Title: GLYMA_09G042000 – Acyl-CoA dehydrogenase IBR3 in Glycine max

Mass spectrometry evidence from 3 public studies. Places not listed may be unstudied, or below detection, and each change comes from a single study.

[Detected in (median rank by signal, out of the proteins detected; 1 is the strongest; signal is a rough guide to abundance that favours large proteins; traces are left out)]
* leaf [rank 1700 of 7200 (1 study)]
* root [rank 2000 of 5500 (1 study)]
* alternative protein food [rank 2800 of 4300 (1 study)]

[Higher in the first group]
* flooding (2 days) vs non-flooded, in wild type — roots including hypocotyl of 4-day-old soybean seedlings, cultivar Enrei — 2.1x (n=3)